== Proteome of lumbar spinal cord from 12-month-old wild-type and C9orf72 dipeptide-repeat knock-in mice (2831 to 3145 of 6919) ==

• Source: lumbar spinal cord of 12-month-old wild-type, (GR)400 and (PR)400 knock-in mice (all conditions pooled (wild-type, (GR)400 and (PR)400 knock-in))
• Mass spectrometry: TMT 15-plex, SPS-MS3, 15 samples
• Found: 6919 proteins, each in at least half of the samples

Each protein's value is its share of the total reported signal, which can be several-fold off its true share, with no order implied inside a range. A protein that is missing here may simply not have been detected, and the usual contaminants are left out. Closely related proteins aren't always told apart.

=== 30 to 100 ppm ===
• Aacs, Acetoacetyl-CoA synthetase
• Abcf1, ATP-binding cassette sub-family F member 1
• Abcg2, Broad substrate specificity ATP-binding cassette transporter ABCG2
• Acsf3, Malonate--CoA ligase ACSF3, mitochondrial
• Acss1, Acetyl-coenzyme A synthetase 2-like, mitochondrial
• Adck1, AarF domain-containing protein kinase 1
• Adprs, ADP-ribosylhydrolase ARH3
• Afm, Afamin
• Akt1s1, Proline-rich AKT1 substrate 1
• Aldh3b1, Aldehyde dehydrogenase family 3 member B1
• Ankmy2, Ankyrin repeat and MYND domain-containing protein 2
• Ano8, Anoctamin-8
• Ap2s1, AP-2 complex subunit sigma
• Araf, Serine/threonine-protein kinase A-Raf
• Arf6, ADP-ribosylation factor 6
• Arhgap39, Rho GTPase-activating protein 39
• Arhgef6, Rho guanine nucleotide exchange factor 6
• Arl6ip1, ADP-ribosylation factor-like protein 6-interacting protein 1
• Arpc1b, Actin-related protein 2/3 complex subunit 1B
• Atat1, Alpha-tubulin N-acetyltransferase 1
• Atp8a2, Phospholipid-transporting ATPase IB
• Baz1b, Tyrosine-protein kinase BAZ1B
• Bclaf1, Bcl-2-associated transcription factor 1
• Bltp1, Bridge-like lipid transfer protein family member 1
• Bpnt2, Golgi-resident adenosine 3',5'-bisphosphate 3'-phosphatase
• Ca3, Carbonic anhydrase 3
• Cacna1b, Voltage-dependent N-type calcium channel subunit alpha-1B
• Carmil1, F-actin-uncapping protein LRRC16A
• Cartpt, Cocaine- and amphetamine-regulated transcript protein
• Caskin2, Caskin-2
• Ccs, Copper chaperone for superoxide dismutase
• Cd38, ADP-ribosyl cyclase/cyclic ADP-ribose hydrolase 1
• Cdh11, Cadherin-11
• Cdk5rap3, CDK5 regulatory subunit-associated protein 3
• Cfap57, Cilia- and flagella-associated protein 57
• Cgnl1, Cingulin-like protein 1
• Chd4, Chromodomain-helicase-DNA-binding protein 4
• Chm, Rab proteins geranylgeranyltransferase component A 1
• Chmp5, Charged multivesicular body protein 5
• Chtop, Chromatin target of PRMT1 protein
• Cirbp, Cold-inducible RNA-binding protein
• Clec2l, C-type lectin domain family 2 member L
• Clpx, ATP-dependent clpX-like chaperone, mitochondrial
• Cmc1, COX assembly mitochondrial protein homolog
• Cnpy2, Protein canopy homolog 2
• Cntfr, Ciliary neurotrophic factor receptor subunit alpha
• Coasy, Bifunctional coenzyme A synthase
• Cobll1, Cordon-bleu protein-like 1
• Col18a1, Collagen alpha-1(XVIII) chain
• Commd5, COMM domain-containing protein 5
• Coq7, NADPH-dependent 3-demethoxyubiquinone 3-hydroxylase, mitochondrial
• Cox7b, Cytochrome c oxidase subunit 7B, mitochondrial
• Cpd, Carboxypeptidase D
• Cpne2, Copine-2
• Cpped1, Serine/threonine-protein phosphatase CPPED1
• Crabp1, Cellular retinoic acid-binding protein 1
• Csnk1g3, Casein kinase I isoform gamma-3
• Ctdp1, RNA polymerase II subunit A C-terminal domain phosphatase
• Ctnnal1, Alpha-catulin
• Czib, CXXC motif containing zinc binding protein
• Dab2ip, Disabled homolog 2-interacting protein
• Dennd5a, DENN domain-containing protein 5A
• Denr, Density-regulated protein
• Dgki, Diacylglycerol kinase iota
• Diras1, GTP-binding protein Di-Ras1
• Dlgap1, Disks large-associated protein 1
• Dlgap4, Disks large-associated protein 4
• Dnaja3, DnaJ homolog subfamily A member 3, mitochondrial
• Dnajc10, DnaJ homolog subfamily C member 10
• Dock5, Dedicator of cytokinesis protein 5
• Dpp4, Dipeptidyl peptidase 4
• Dpp9, Dipeptidyl peptidase 9
• Dtd2, D-aminoacyl-tRNA deacylase 2
• Dynll1, Dynein light chain 1, cytoplasmic
• Dynlrb1, Dynein light chain roadblock-type 1
• Ech1, Delta(3,5)-Delta(2,4)-dienoyl-CoA isomerase, mitochondrial
• Edc4, Enhancer of mRNA-decapping protein 4
• Eif2b4, Translation initiation factor eIF2B subunit delta
• Eif3k, Eukaryotic translation initiation factor 3 subunit K
• Eif4a1, Eukaryotic initiation factor 4A-I
• Eif6, Eukaryotic translation initiation factor 6
• Eipr1, EARP and GARP complex-interacting protein 1
• Elavl4, ELAV-like protein 4
• Elmo2, Engulfment and cell motility protein 2
• Elp3, Elongator complex protein 3
• Emilin2, EMILIN-2
• Eno3, Beta-enolase
• Entpd5, Ectonucleoside triphosphate diphosphohydrolase 5
• Epn1, Epsin-1
• Faah, Fatty-acid amide hydrolase 1
• Fam120b, Constitutive coactivator of peroxisome proliferator-activated receptor gamma
• Fcsk, L-fucose kinase
• Fkbp5, Peptidyl-prolyl cis-trans isomerase FKBP5
• Fntb, Protein farnesyltransferase subunit beta
• Fxr2, RNA-binding protein FXR2
• Gabarapl1/Gabarap, Gamma-aminobutyric acid receptor-associated protein-like 1
• Gabbr2, Gamma-aminobutyric acid type B receptor subunit 2
• Gatd1, Glutamine amidotransferase-like class 1 domain-containing protein 1
• Gcat, 2-amino-3-ketobutyrate coenzyme A ligase, mitochondrial
• Gcdh, Glutaryl-CoA dehydrogenase, mitochondrial
• Ghitm, Growth hormone-inducible transmembrane protein
• Glmn, Glomulin
• Glyr1, Cytokine-like nuclear factor N-PAC
• Gmppa, Mannose-1-phosphate guanylyltransferase regulatory subunit alpha
• Gng3, Guanine nucleotide-binding protein G(I)/G(S)/G(O) subunit gamma-3
• Gpld1, Phosphatidylinositol-glycan-specific phospholipase D
• Gtf2f1, General transcription factor IIF subunit 1
• Gtpbp1, GTP-binding protein 1
• Gyg1, Glycogenin-1
• Hcn1, Potassium/sodium hyperpolarization-activated cyclic nucleotide-gated channel 1
• Hdac2, Histone deacetylase 2
• Hdac6, Protein deacetylase HDAC6
• Hdgfl2, Hepatoma-derived growth factor-related protein 2
• Hecw1, E3 ubiquitin-protein ligase HECW1
• Hnmt, Histamine N-methyltransferase
• Hscb, Iron-sulfur cluster co-chaperone protein HscB
• Hsd17b8, (3R)-3-hydroxyacyl-CoA dehydrogenase
• Ift140, Intraflagellar transport protein 140 homolog
• Igbp1, Immunoglobulin-binding protein 1
• Isca2, Iron-sulfur cluster assembly 2 homolog, mitochondrial
• Itga7, Integrin alpha-7
• Itgb5, Integrin beta-5
• Kcnd2, A-type voltage-gated potassium channel KCND2
• Ksr1, Kinase suppressor of Ras 1
• L2hgdh, L-2-hydroxyglutarate dehydrogenase, mitochondrial
• Lamp1, Lysosome-associated membrane glycoprotein 1
• Lars2, Probable leucine--tRNA ligase, mitochondrial
• Lnpk, Endoplasmic reticulum junction formation protein lunapark
• Macrod2, ADP-ribose glycohydrolase MACROD2
• Maged1, Melanoma-associated antigen D1
• Mark2, Serine/threonine-protein kinase MARK2
• Mark4, MAP/microtubule affinity-regulating kinase 4
• Mcur1, Mitochondrial calcium uniporter regulator 1
• Mff, Mitochondrial fission factor
• Mical1, [F-actin]-monooxygenase MICAL1
• Micu3, Calcium uptake protein 3, mitochondrial
• Mlc1, Membrane protein MLC1
• Mlf2, Myeloid leukemia factor 2
• Mlycd, Malonyl-CoA decarboxylase, mitochondrial
• Mpp3, MAGUK p55 subfamily member 3
• Mpv17, Mitochondrial inner membrane protein Mpv17
• Mrpl1, Large ribosomal subunit protein uL1m
• Mrpl44, Large ribosomal subunit protein mL44
• Mrpl46, Large ribosomal subunit protein mL46
• Mrpl9, Large ribosomal subunit protein bL9m
• Mrps31, Small ribosomal subunit protein mS31
• Mrs2, Magnesium transporter MRS2 homolog, mitochondrial
• Msto1, Protein misato homolog 1
• mt-Nd2, NADH-ubiquinone oxidoreductase chain 2
• Mta2, Metastasis-associated protein MTA2
• Mtfp1, Mitochondrial fission process protein 1
• Mtif2, Translation initiation factor IF-2, mitochondrial
• Mtmr2, Phosphatidylinositol-3,5-bisphosphate 3-phosphatase MTMR2
• Mtss2, Protein MTSS 2
• Mtx1, Metaxin-1
• Myl12b, Myosin regulatory light chain 12B
• Myo9a, Unconventional myosin-IXa
• Napepld, N-acyl-phosphatidylethanolamine-hydrolyzing phospholipase D
• Ncald, Neurocalcin-delta
• Ndufa3, NADH dehydrogenase [ubiquinone] 1 alpha subcomplex subunit 3
• Nedd4l, E3 ubiquitin-protein ligase NEDD4-like
• Nfu1, NFU1 iron-sulfur cluster scaffold homolog, mitochondrial
• Nmt2, Glycylpeptide N-tetradecanoyltransferase 2
• Nrgn, Neurogranin
• Nt5e, 5'-nucleotidase
• Nudt11/Nudt10, Diphosphoinositol polyphosphate phosphohydrolase 3-beta
• Nufip2, FMR1-interacting protein NUFIP2
• Nup155, Nuclear pore complex protein Nup155
• Ocrl, Inositol polyphosphate 5-phosphatase OCRL
• Osbpl10, Oxysterol-binding protein-related protein 10
• Oscp1, Protein OSCP1
• Pald1, Paladin
• Palmd, Palmdelphin
• Pals1, Protein PALS1
• Pard3, Partitioning defective 3 homolog
• Pcbp4, Poly(rC)-binding protein 4
• Pcsk1n, ProSAAS
• Pcyox1l, Prenylcysteine oxidase 1-like
• Pde8a, High affinity cAMP-specific and IBMX-insensitive 3',5'-cyclic phosphodiesterase 8A
• Pex11b, Peroxisomal membrane protein 11B
• Pex19, Peroxisomal biogenesis factor 19
• Pfkfb2, 6-phosphofructo-2-kinase/fructose-2,6-bisphosphatase 2
• Pgm2, Phosphopentomutase
• Pgrmc2, Membrane-associated progesterone receptor component 2
• Pick1, PRKCA-binding protein
• Pigs, GPI-anchor transamidase component PIGS
• Plbd2, Putative phospholipase B-like 2
• Plcl2, Inactive phospholipase C-like protein 2
• Pld1, Phospholipase D1
• Plekhd1, Pleckstrin homology domain-containing family D member 1
• Pllp, Plasmolipin
• Pon2, Serum paraoxonase/arylesterase 2
• Ppm1b, Protein phosphatase 1B
• Ppp1ca, Serine/threonine-protein phosphatase PP1-alpha catalytic subunit
• Ppp1r12b, Protein phosphatase 1 regulatory subunit 12B
• Ppp1r13b, Apoptosis-stimulating of p53 protein 1
• Ppp2r2d, Serine/threonine-protein phosphatase 2A 55 kDa regulatory subunit B delta isoform
• Ppp2r5b, Serine/threonine-protein phosphatase 2A 56 kDa regulatory subunit beta isoform
• Ppp2r5c, Serine/threonine-protein phosphatase 2A 56 kDa regulatory subunit gamma isoform
• Prkcd, Protein kinase C delta type
• Psmd14, 26S proteasome non-ATPase regulatory subunit 14
• Psmd8, 26S proteasome non-ATPase regulatory subunit 8
• Psme2, Proteasome activator complex subunit 2
• Pspc1, Paraspeckle component 1
• Psph, Phosphoserine phosphatase
• Ptprs, Receptor-type tyrosine-protein phosphatase S
• Pum1, Pumilio homolog 1
• Q9CYI0, Protein Njmu-R1
• Qrsl1, Glutamyl-tRNA(Gln) amidotransferase subunit A, mitochondrial
• Rab34, Ras-related protein Rab-34
• Rab4a, Ras-related protein Rab-4A
• Rab6b, Ras-related protein Rab-6B
• Rab8b, Ras-related protein Rab-8B
• Rabgef1, Rab5 GDP/GTP exchange factor
• Rad23a, UV excision repair protein RAD23 homolog A
• Ralgapa1, Ral GTPase-activating protein subunit alpha-1
• Ranbp6, Ran-binding protein 6
• Rap2a, Ras-related protein Rap-2a
• Rap2b, Ras-related protein Rap-2b
• Rars2, Probable arginine--tRNA ligase, mitochondrial
• Rhoc, Rho-related GTP-binding protein RhoC
• Rhot2, Mitochondrial Rho GTPase 2
• Rit2, GTP-binding protein Rit2
• Rmnd5a, E3 ubiquitin-protein ligase RMND5A
• Robo1, Roundabout homolog 1
• Rpap3, RNA polymerase II-associated protein 3
• Rpl21, Large ribosomal subunit protein eL21
• Rpl26, Large ribosomal subunit protein uL24
• Rpl37a, Large ribosomal subunit protein eL43
• Rps6ka3, Ribosomal protein S6 kinase alpha-3
• Rtkn, Rhotekin
• Rufy1, RUN and FYVE domain-containing protein 1
• S100a16, Protein S100-A16
• Sap18, Histone deacetylase complex subunit SAP18
• Sash1, SAM and SH3 domain-containing protein 1
• Scfd2, Sec1 family domain-containing protein 2
• Scn8a, Sodium channel protein type 8 subunit alpha
• Scpep1, Retinoid-inducible serine carboxypeptidase
• Sdf2l1, Stromal cell-derived factor 2-like protein 1
• Sec16a, Protein transport protein Sec16A
• Sec23b, Protein transport protein Sec23B
• Serpine2, Glia-derived nexin
• Sez6l2, Seizure 6-like protein 2
• Sf3a3, Splicing factor 3A subunit 3
• Sgcd, Delta-sarcoglycan
• Sgtb, Small glutamine-rich tetratricopeptide repeat-containing protein beta
• Sh3gl1, Endophilin-A2
• Shank3, SH3 and multiple ankyrin repeat domains protein 3
• Shd, SH2 domain-containing adapter protein D
• Shtn1, Shootin-1
• Slc22a4, Solute carrier family 22 member 4
• Slc25a13, Electrogenic aspartate/glutamate antiporter SLC25A13, mitochondrial
• Slc4a8, Electroneutral sodium bicarbonate exchanger 1
• Sltm, SAFB-like transcription modulator
• Smpd1, Sphingomyelin phosphodiesterase
• Snap29, Synaptosomal-associated protein 29
• Snrpa1, U2 small nuclear ribonucleoprotein A'
• Sort1, Sortilin
• Spred1, Sprouty-related, EVH1 domain-containing protein 1
• Src, Proto-oncogene tyrosine-protein kinase Src
• Srp14, Signal recognition particle 14 kDa protein
• Srprb, Signal recognition particle receptor subunit beta
• Srsf6, Serine/arginine-rich splicing factor 6
• Stam2, Signal transducing adapter molecule 2
• Stambp, STAM-binding protein
• Stau1, Double-stranded RNA-binding protein Staufen homolog 1
• Strn3, Striatin-3
• Stt3b, Dolichyl-diphosphooligosaccharide--protein glycosyltransferase subunit STT3B
• Tbc1d13, TBC1 domain family member 13
• Tenm4, Teneurin-4
• Thumpd1, THUMP domain-containing protein 1
• Thumpd3, tRNA (guanine(6)-N(2))-methyltransferase THUMP3
• Tial1, Nucleolysin TIAR
• Tm9sf2, Transmembrane 9 superfamily member 2
• Tmcc3, Transmembrane and coiled-coil domain protein 3
• Tmed2, Transmembrane emp24 domain-containing protein 2
• Tmem109, Voltage-gated monoatomic cation channel TMEM109
• Tmem163, Transmembrane protein 163
• Tmod3, Tropomodulin-3
• Tmpo, Lamina-associated polypeptide 2, isoforms alpha/zeta
• Tnpo2, Transportin-2
• Tor1aip1, Torsin-1A-interacting protein 1
• Tprg1l, Tumor protein p63-regulated gene 1-like protein
• Trappc14, Trafficking protein particle complex subunit 14
• Trappc2l, Trafficking protein particle complex subunit 2-like protein
• Trim32, E3 ubiquitin-protein ligase TRIM32
• Trim36, E3 ubiquitin-protein ligase Trim36
• Trim46, Tripartite motif-containing protein 46
• Tspan13, Tetraspanin-13
• Tspan2, Tetraspanin-2
• Ttr, Transthyretin
• Tubgcp3, Gamma-tubulin complex component 3
• Txndc17, Thioredoxin domain-containing protein 17
• Uckl1, Uridine-cytidine kinase-like 1
• Ufsp2, Ufm1-specific protease 2
• Uqcc1, Ubiquinol-cytochrome c reductase complex assembly factor 1
• Usp4, Ubiquitin carboxyl-terminal hydrolase 4
• Vps25, Vacuolar protein-sorting-associated protein 25
• Vps26a, Vacuolar protein sorting-associated protein 26A
• Vps28, Vacuolar protein sorting-associated protein 28 homolog
• Vps8, Vacuolar protein sorting-associated protein 8 homolog
• Vti1b, Vesicle transport through interaction with t-SNAREs homolog 1B
• Vwa1, von Willebrand factor A domain-containing protein 1
• Wasf1, Actin-binding protein WASF1
• Washc1, WASH complex subunit 1
• Wasl, Actin nucleation-promoting factor WASL
• Wdr13, WD repeat-containing protein 13
• Wdr45, WD repeat domain phosphoinositide-interacting protein 4
• Wdr54, WD repeat-containing protein 54
• Wwox, WW domain-containing oxidoreductase
• Xpo5, Exportin-5
• Zbtb8os, Protein archease
• Znf330, Zinc finger protein 330
• Znf512, Zinc finger protein 512
• Zpr1, Zinc finger protein ZPR1